== Idh3B (Isocitrate dehydrogenase [NAD] subunit beta, mitochondrial) in Rattus norvegicus ==

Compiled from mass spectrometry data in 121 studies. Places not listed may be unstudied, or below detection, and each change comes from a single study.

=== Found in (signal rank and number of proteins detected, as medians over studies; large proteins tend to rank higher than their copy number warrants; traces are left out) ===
lateral septum  #84 of 3800 (1 study)
medial prefrontal cortex  #140 of 4500 (1 study)
left ventricle  #160 of 5400 (1 study)
nucleus accumbens  #190 of 5900 (2 studies, 130 to 240)
neocortex  #150 of 3300 (1 study)
spinal dorsal horn  #110 of 1700 (1 study)
left atrium  #200 of 5600 (1 study)
right atrium  #210 of 5700 (1 study)
kidney tubules  #220 of 5900 (1 study)
medial amygdala  #190 of 4500 (1 study)
brain  #170 of 3200 (9 studies, middle half 170 to 180)
frontal cortex  #230 of 5800 (2 studies, 220 to 250)
right ventricle  #180 of 3200 (2 studies, 170 to 180)
heart ventricle  #160 of 2100 (1 study)
visual cortex  #160 of 1900 (1 study)
hippocampus  #230 of 4000 (11 studies, middle half 190 to 250)
cerebral cortex  #240 of 3900 (1 study)
spinal cord  #290 of 5500 (4 studies, 200 to 760)
cerebellar white matter  #290 of 4900 (1 study)
glomerulus  #320 of 6200 (1 study)
atrial cardiomyocytes  #270 of 4400 (1 study)
Sertoli cells  #280 of 4400 (1 study)
cerebellum molecular layer  #340 of 5100 (1 study)
heart left ventricle  #280 of 3300 (5 studies, 100 to 310)
muscle  #190 of 1400 (1 study)
cardiomyocytes  #310 of 3500 (4 studies, 200 to 620)
skeletal muscle  #280 of 2600 (2 studies, 150 to 410)
heart  #250 of 2100 (14 studies, middle half 180 to 330)
kidney  #380 of 4000 (6 studies, 260 to 580)
cultured neuronal cells  #500 of 6300 (1 study)
spermatocytes  #460 of 4300 (1 study)
neurointermediate lobe of pituitary  #620 of 7400 (2 studies, 600 to 650)
gastrocnemius muscle  #150 of 400 (1 study)
cochlea  #360 of 2000 (1 study)
cardiomyocyte-neuron co-culture  #400 of 2500 (1 study)
NR8383 cells  #500 of 3700 (2 studies, 490 to 510)
R28 cells  #540 of 4200 (1 study)
primitive heart tube  #790 of 7100 (1 study)
retina  #250 of 690 (1 study)
spermatids  #660 of 4200 (1 study)
plantaris muscle  #350 of 1100 (1 study)
INS-1E cells  #850 of 6300 (2 studies, 760 to 950)
thymus  #680 of 3800 (1 study)
ependymal cells  #370 of 1100 (1 study)
INS-1 cells  #830 of 5000 (1 study)
colon  #520 of 1800 (1 study)
trigeminal ganglion  #840 of 4800 (1 study)
tibialis anterior muscle  #310 of 640 (1 study)
RCS cells  #720 of 3400 (1 study)
C6 cells  #460 of 1300 (1 study)
INS-1 832/13 cells  #720 of 3200 (1 study)
NR8383 macrophages  #460 of 1300 (1 study)
cortical neurons  #740 of 3300 (2 studies, 530 to 940)
bone marrow mesenchymal stromal cells  #1100 of 7300 (1 study)
lung  #990 of 5100 (3 studies, 690 to 1500)
heart primordium  #1200 of 7200 (1 study)
oligodendrocyte precursor cells  #860 of 3400 (1 study)
submandibular gland  #1100 of 4700 (1 study)
testis  #870 of 3000 (4 studies, 760 to 1300)
cardiac fibroblasts  #970 of 2800 (1 study)
spleen  #1000 of 2600 (1 study)
liver  #1100 of 3300 (13 studies, middle half 1000 to 1200)
liver microtissues  #590 of 880 (1 study)
PC12 cells  #1300 of 3700 (2 studies, 530 to 2000)
prostate  #1300 of 3900 (1 study)
astrocytes  #1300 of 3700 (1 study)
ovary  #1300 of 2400 (1 study)

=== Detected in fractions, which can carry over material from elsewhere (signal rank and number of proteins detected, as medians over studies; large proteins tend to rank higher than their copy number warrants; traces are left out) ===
prefrontal cortex, synaptosomes  #69 of 1800 (1 study)
frontal cortex, synaptosomes  #170 of 6700 (1 study)
striatum, membranes  #110 of 2400 (1 study)
hippocampus, synaptosomes  #130 of 2100 (1 study)
hippocampus, synaptoneurosomes  #200 of 3800 (1 study)
INS-1E cells, membranes  #330 of 9300 (1 study)
prefrontal cortex, cytosol  #120 of 1200 (2 studies)
kidney, mitochondria  #110 of 810 (1 study)
cultured neurons, membranes  #200 of 2300 (1 study)
cardiomyocytes, membranes and myofilaments  #190 of 1500 (1 study)
prefrontal cortex, non-synaptic mitochondria  #160 of 960 (1 study)
prefrontal cortex, synaptosol  #180 of 850 (1 study)
right ventricle, mitochondria  #350 of 2500 (1 study)
heart, mitochondria  #240 of 790 (1 study)
brain, synaptic vesicles  #620 of 3200 (1 study)
L6 myoblasts, membranes  #1600 of 6200 (1 study)
INS-1E cells, nucleus  #2400 of 9300 (1 study)

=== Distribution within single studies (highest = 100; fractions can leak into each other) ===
left ventricle 100, right ventricle 81, left atrium 46, right atrium 45
skeletal muscle 100, heart 89, brain 79, kidney 36, down to spleen 5
skeletal muscle 100, kidney 83, testis 24, lung 19
brain 100, kidney 59, testis 20, liver 18
fractions of INS-1E cells: membranes 100, whole 31, nucleus 9

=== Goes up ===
angiotumoroids of primary rat breast tumor cells co-cultured with adipose-derived microvascular fragments in low-attachment culture vs spheroids of rat adipose-derived microvascular fragments grown in low-attachment culture | angiotumoroid (tumor cells plus microvascular fragments) vs microvascular fragment spheroid | 1.6-fold (n=4)
membrane-enriched fraction of rat L6 myoblast cell line differentiated into myotubes | 3 days of differentiation vs undifferentiated myoblasts | 1.4-fold (n=3)
membrane-enriched fraction of rat L6 myoblast cell line differentiated into myotubes | 7-day myotubes vs undifferentiated myoblasts | 1.7-fold (n=3)

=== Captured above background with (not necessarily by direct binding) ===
anti-AKAP2 immunoprecipitations from primary rat cardiac fibroblasts | AKAP2 immunoprecipitation vs control IgG | quantified only in AKAP2 IP (n=3)

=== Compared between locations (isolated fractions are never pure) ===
Rattus norvegicus brain | synaptic vesicle fraction vs synaptosome fraction | 23-fold lower (n=3)
Rattus norvegicus | brain vs liver | 5.9-fold higher (n=3)
Rattus norvegicus | cardiac fibroblasts vs cardiomyocytes | 3.9-fold lower (n=3)
femoral bone tissue of rats | defect callus with scaffold vs contralateral bone, diabetic rats, 21 days | 1.4-fold higher (n=4)
Rattus norvegicus INS-1E cells | membrane fraction vs total lysate | 2.6-fold higher (n=3)
Rattus norvegicus INS-1E cells | nucleus vs total lysate | 3.4-fold lower (n=3)
Rattus norvegicus | kidney vs lung | 7.1-fold higher (n=8, technical repeats)
Rattus norvegicus | kidney vs liver | 3.2-fold higher (n=3)
Rattus norvegicus | tubules vs glomeruli, after ex vivo perifusion | 2.1-fold higher (n=3)
heart tissue of rats | left atrium vs left ventricle | 2.2-fold lower (n=3)
Rattus norvegicus | liver vs brain | 11-fold lower (n=8, technical repeats)
Rattus norvegicus | lung vs kidney | 4.6-fold lower (n=4)
Rattus norvegicus | skeletal muscle vs liver, both fresh frozen | 15-fold higher (n=4)
heart tissue of rats | right atrium vs right ventricle | 1.8-fold lower (n=3)
Rattus norvegicus | testis vs liver, both fresh frozen | 2.2-fold higher (n=4)
Rattus norvegicus | testis vs kidney | 3.4-fold lower (n=4)